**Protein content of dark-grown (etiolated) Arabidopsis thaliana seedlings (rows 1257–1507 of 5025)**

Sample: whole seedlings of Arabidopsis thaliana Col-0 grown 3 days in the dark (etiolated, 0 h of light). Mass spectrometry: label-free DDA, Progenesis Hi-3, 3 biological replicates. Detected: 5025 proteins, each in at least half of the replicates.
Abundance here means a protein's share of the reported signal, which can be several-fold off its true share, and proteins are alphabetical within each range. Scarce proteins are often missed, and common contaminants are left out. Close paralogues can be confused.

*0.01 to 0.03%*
Gene name	Protein
AATP2	ADP,ATP carrier protein 2, chloroplastic
ACBP4	Acyl-CoA-binding domain-containing protein 4
ACX2	Acyl-coenzyme A oxidase 2, peroxisomal
ADH1	Alcohol dehydrogenase class-P
AED3	Aspartyl protease AED3
AGD7	ADP-ribosylation factor GTPase-activating protein AGD7
AGP31	Non-classical arabinogalactan protein 31
ALDH12A1	Delta-1-pyrroline-5-carboxylate dehydrogenase 12A1, mitochondrial
ALDH3F1	Aldehyde dehydrogenase family 3 member F1
ALS	Acetolactate synthase, chloroplastic
ALY1	THO complex subunit 4A
AOR	NADPH-dependent alkenal/one oxidoreductase, chloroplastic
APXT	L-ascorbate peroxidase T, chloroplastic
ARP4	Actin-related protein 4
ASP3	Aspartate aminotransferase 3, chloroplastic
AT1G05240.1	
At1g05350	Ubiquitin-like modifier-activating enzyme 5
At1g08110	Lactoylglutathione lyase
At1g11360	UspA domain-containing protein
At1g11930	Pyridoxal phosphate homeostasis protein
At1g16700	NADH dehydrogenase [ubiquinone] iron-sulfur protein 8-B, mitochondrial
At1g20760	Uncharacterized protein At1g20760
At1g21350	At1g21350
At1g28660	GDSL esterase/lipase At1g28660
At1g33040	Nascent polypeptide-associated complex subunit alpha-like protein 5
At1g33810	Uncharacterized protein
At1g36730	Probable eukaryotic translation initiation factor 5-1
At1g53645	Uncharacterized protein At1g53645
At1g56700	Peptidase C15, pyroglutamyl peptidase I-like protein
At1g63610	Uncharacterized protein
At1g63660	GMP synthase [glutamine-hydrolyzing]
At1g65820	Glutathione S-transferase 3, mitochondrial
At1g66680	AR401
At1g69460	Transmembrane emp24 domain-containing protein p24delta10
At1g74260	Probable phosphoribosylformylglycinamidine synthase, chloroplastic/mitochondrial
At1g75280	Isoflavone reductase homolog P3
At1g77710	Ubiquitin-fold modifier 1
At1g78820	EP1-like glycoprotein 1
At2g21385	Uncharacterized protein
At2g23820	5'-deoxynucleotidase
At2g25670	(thale cress) hypothetical protein
At2g25890	Oleosin
At2g30620/At1g06760	Histone H1.2
At2g31490	At2g31490
At2g33410	RRM domain-containing protein
AT2G37970.1	
At2g42560	Seed maturation protein
At3g02200	Eukaryotic translation initiation factor 3 subunit M
At3g02730	Thioredoxin F1, chloroplastic
At3g07090	AT3G07090 protein
At3g07660	Flocculation protein (DUF1296)
At3g07680	Transmembrane emp24 domain-containing protein p24beta2
At3g08740	Elongation factor P (EF-P) family protein
At3g12260	NADH dehydrogenase [ubiquinone] 1 alpha subcomplex subunit 6
At3g12800	Peroxisomal 2,4-dienoyl-CoA reductase [(3E)-enoyl-CoA-producing]
At3g13860	Chaperonin CPN60-like 2, mitochondrial
At3g22845	Transmembrane emp24 domain-containing protein p24beta3
At3g54760	Dentin sialophosphoprotein-like protein
At3g57890	TBCC domain-containing protein 1
At3g61490	Pectin lyase-like superfamily protein
AT3G63160.1	
At4g15390	HSR201 like protein
At4g15545	Uncharacterized protein At4g15545
At4g18070	AT4G18070 protein
At4g18930	Cyclic phosphodiesterase
At4g23500	Pectin lyase-like superfamily protein
At4g25140	Oleosin 18.5 kDa
At4g26910	Dihydrolipoyllysine-residue succinyltransferase component of 2-oxoglutarate dehydrogenase complex 2, mitochondrial
At4g29480	(thale cress) hypothetical protein
At4g30010	AT4g30010/F6G3_40
At4g31830	(thale cress) hypothetical protein
At4g39150	AT4g39150/T22F8_50
At5g10160	3-hydroxyacyl-[acyl-carrier-protein] dehydratase
At5g13360	Auxin-responsive GH3 family protein
At5g16400	Thioredoxin F2, chloroplastic
At5g18230	Uncharacterized protein At5g18230
At5g22580	Stress-response A/B barrel domain-containing protein At5g22580
AT5G36210.1	
AT5G36700.1	
At5g38830	Cysteine--tRNA ligase 2, cytoplasmic
At5g39080	Uncharacterized protein
At5g44720	(thale cress) hypothetical protein
At5g47570	NADH dehydrogenase [ubiquinone] 1 beta subcomplex subunit 8, mitochondrial
AT5G60160.1	
At5g64250	Uncharacterized protein
At5g64380	fructose-bisphosphatase
At5g65750	2-oxoglutarate dehydrogenase, E1 component
ATJ2	Chaperone protein dnaJ 2
ATP1	Probable pterin-4-alpha-carbinolamine dehydratase, chloroplastic
ATPC1	ATP synthase gamma chain 1, chloroplastic
ATR1	NADPH--cytochrome P450 reductase 1
BCCP1	Biotin carboxyl carrier protein of acetyl-CoA carboxylase 1, chloroplastic
BGAL8/BGAL15	Beta-galactosidase 8
BOLA4	Protein BOLA4, chloroplastic/mitochondrial
CALS10	Callose synthase 10
CBSCBS2	SNF1-related protein kinase regulatory subunit gamma-1-like
CDA1	Cytidine deaminase 1
CER2	Protein ECERIFERUM 2
CESA3	Cellulose synthase A catalytic subunit 3 [UDP-forming]
CHLP	Geranylgeranyl diphosphate reductase, chloroplastic
CKS1	Cyclin-dependent kinases regulatory subunit 1
CLMP1	Protein CLMP1
CLPR1	ATP-dependent Clp protease proteolytic subunit-related protein 1, chloroplastic
CLPT2	ATP-dependent Clp protease ATP-binding subunit CLPT2, chloroplastic
CML43	Probable calcium-binding protein CML43
CSN7	COP9 signalosome complex subunit 7
CSP3	Cold shock domain-containing protein 3
CSP41A	Chloroplast stem-loop binding protein of 41 kDa a, chloroplastic
CSY2	Citrate synthase 2, peroxisomal
CUTA	Protein CutA, chloroplastic
CXE5/CXE3	Probable carboxylesterase 5
CYP21-4	Peptidyl-prolyl cis-trans isomerase CYP21-4
CYP38	Peptidyl-prolyl cis-trans isomerase CYP38, chloroplastic
DEK4	DEK domain-containing chromatin-associated protein 4
DHQS	3-dehydroquinate synthase, chloroplastic
DPE2	4-alpha-glucanotransferase DPE2
DRM1	Dormancy-associated protein 1
DRP1A	Phragmoplastin DRP1A
DSK2A	Ubiquitin domain-containing protein DSK2a
DSK2B	Ubiquitin domain-containing protein DSK2b
EBM	Mannosylglycoprotein endo-beta-mannosidase
ECR	Very-long-chain enoyl-CoA reductase
ECT2	YTH domain-containing protein ECT2
EIF4B2	Eukaryotic translation initiation factor 4B2
EIF4G	Eukaryotic translation initiation factor 4G
ENO3	Cytosolic enolase 3
EPSIN2	Clathrin interactor EPSIN 2
EXA1	Protein ESSENTIAL FOR POTEXVIRUS ACCUMULATION 1
EXPA8/EXPA1	Expansin-A8
FIP1	GEM-like protein 1
FLA16	Fasciclin-like arabinogalactan protein 16
FLA17	Fasciclin-like arabinogalactan protein 17
FLA18	Fasciclin-like arabinogalactan protein 18
FMT	Clustered mitochondria protein
FRO1	NADH dehydrogenase [ubiquinone] iron-sulfur protein 4, mitochondrial
FTSH2	ATP-dependent zinc metalloprotease FTSH 2, chloroplastic
FUC95A	Alpha-L-fucosidase 2
GAMMACAL2	Gamma carbonic anhydrase-like 2, mitochondrial
GEP	Probable glutamyl endopeptidase, chloroplastic
GID8	Protein GID8 homolog
GLT1	Glutamate synthase 1 [NADH], chloroplastic
GLTP1	Glycolipid transfer protein 1
GLX2-2	Hydroxyacylglutathione hydrolase cytoplasmic
GLYR2	Glyoxylate/succinic semialdehyde reductase 2, chloroplastic
GPX8	Probable glutathione peroxidase 8
GRXS12	Monothiol glutaredoxin-S12, chloroplastic
GRXS17	Monothiol glutaredoxin-S17
GSTU1	Glutathione S-transferase U1
GSTU13	Glutathione S-transferase U13
GSTU25	Glutathione S-transferase U25
GULLO5/GULLO6	L-gulonolactone oxidase 5
HIR3	Hypersensitive-induced response protein 3
HISN4	Imidazole glycerol phosphate synthase hisHF, chloroplastic
HISN8	Histidinol dehydrogenase, chloroplastic
HSP70-17	Heat shock 70 kDa protein 17
IMDH2	3-isopropylmalate dehydrogenase 2, chloroplastic
IVD	Isovaleryl-CoA dehydrogenase, mitochondrial
KOR/At2g32990/At3g43860	Endoglucanase 25
LA1	La protein 1
LOX1/LOX5	Linoleate 9S-lipoxygenase 1
LSM8	Sm-like protein LSM8
LTI65	Low-temperature-induced 65 kDa protein
MBF1B	Multiprotein-bridging factor 1b
MEBL	Membrane protein of ER body-like protein
MET1	Protein MET1, chloroplastic
Mge1	GrpE protein homolog 1, mitochondrial
MIC60	MICOS complex subunit MIC60, mitochondrial
MLP43	MLP-like protein 43
MMT1	Methionine S-methyltransferase
MRF3	MA3 DOMAIN-CONTAINING TRANSLATION REGULATORY FACTOR 3
NAD7	NADH dehydrogenase [ubiquinone] iron-sulfur protein 2
NIT3	Nitrilase 3
NPF8.3	Protein NRT1/ PTR FAMILY 8.3
ORP3C	Oxysterol-binding protein-related protein 3C
OST1B	Dolichyl-diphosphooligosaccharide--protein glycosyltransferase subunit 1B
PAPP5	Serine/threonine-protein phosphatase 5
PBD1	Proteasome subunit beta type-2-A
PCNA	Proliferating cellular nuclear antigen 1
PDIL1-6	Protein disulfide isomerase-like 1-6
PDIL2-3	Protein disulfide-isomerase 2-3
PER62	Peroxidase 62
PER64	Peroxidase 64
PER70	Peroxidase 70
PFD4	Prefoldin subunit 4
PFP-ALPHA1	Pyrophosphate--fructose 6-phosphate 1-phosphotransferase subunit alpha 1
PGI1	Glucose-6-phosphate isomerase 1, chloroplastic
PGIC	Glucose-6-phosphate isomerase, cytosolic
PGMP	Phosphoglucomutase, chloroplastic
PIP1-2	Aquaporin PIP1-2
PIRL9	Plant intracellular Ras-group-related LRR protein 9
PLDDELTA	Phospholipase D delta
PMD1	Peroxisomal and mitochondrial division factor 1
PNP1	Polyribonucleotide nucleotidyltransferase 1, chloroplastic
PP2A4	Serine/threonine-protein phosphatase PP2A-4 catalytic subunit
PPC4-2/At4g31860	Probable protein phosphatase 2C 21
PPD5	PsbP domain-containing protein 5, chloroplastic
PRS4	Ribose-phosphate pyrophosphokinase 4
psaD1	Photosystem I reaction center subunit II-1, chloroplastic
PSAH2/PSAH1	Photosystem I reaction center subunit VI-2, chloroplastic
PSL5	Probable glucan 1,3-alpha-glucosidase
PUX1	Plant UBX domain-containing protein 1
PUX5	Plant UBX domain-containing protein 5
PYD3	Beta-ureidopropionase
PYR4	Dihydroorotase, mitochondrial
RABA4B/RABA4D/RABA4C	Ras-related protein RABA4b
RABB1B	Ras-related protein RABB1b
RABC2A	Ras-related protein RABC2a
RABG3A	Ras-related protein RABG3a
RACK1B	Small ribosomal subunit protein RACK1y
RANGAP1	RAN GTPase-activating protein 1
RBG5	Glycine-rich RNA-binding protein 5, mitochondrial
RD29A	Low-temperature-induced 78 kDa protein
REC2	Protein REDUCED CHLOROPLAST COVERAGE 2
RFNR2	Ferredoxin--NADP reductase, root isozyme 2, chloroplastic
RH38	DEAD-box ATP-dependent RNA helicase 38
RPL13AA	Large ribosomal subunit protein uL13z
RPL18	Large ribosomal subunit protein uL18c
RPL6C/RPL6B	Large ribosomal subunit protein eL6x
RPN8A	26S proteasome non-ATPase regulatory subunit 7 homolog A
RPN9B	26S proteasome non-ATPase regulatory subunit 13 homolog B
RPP1B	Large ribosomal subunit protein P1z
RPS21C	Small ribosomal subunit protein eS21y
RPS24A	Small ribosomal subunit protein eS24z
rps5	Small ribosomal subunit protein uS5c
RPT3	26S proteasome regulatory subunit 6B homolog
SCPL25	Serine carboxypeptidase-like 25
SCPL8	Serine carboxypeptidase-like 8
SDH	Sorbitol dehydrogenase
SEC221	25.3 kDa vesicle transport protein SEC22-1
SEC23B	Protein transport protein SEC23 B
SGT1B	Protein SGT1 homolog B
SHM3	Serine hydroxymethyltransferase 3, chloroplastic
SLY1	SEC1 family transport protein SLY1
SPR1	Protein SPIRAL1
STR11	Rhodanese-like domain-containing protein 11, chloroplastic
TGG4/TGG5	Myrosinase 4
TIF3C1	Eukaryotic translation initiation factor 3 subunit C
TIM23-2	Mitochondrial import inner membrane translocase subunit TIM23-2
TMN9	Transmembrane 9 superfamily member 9
TSA1	Tryptophan synthase alpha chain, chloroplastic
UAH	Ureidoglycolate hydrolase
UBP12	Ubiquitin C-terminal hydrolase 12
UEV1D	Ubiquitin-conjugating enzyme E2 variant 1D
UGGT	UDP-glucose:glycoprotein glucosyltransferase
UGT73B4	UDP-glycosyltransferase 73B4
UGT74F2	UDP-glycosyltransferase 74F2
USP	UDP-sugar pyrophosphorylase
VPS32.1	Vacuolar protein sorting-associated protein 32 homolog 1
VTE3	2-methyl-6-phytyl-1,4-hydroquinone methyltransferase, chloroplastic
Y14	RNA-binding protein Y14
YKT61	VAMP-like protein YKT61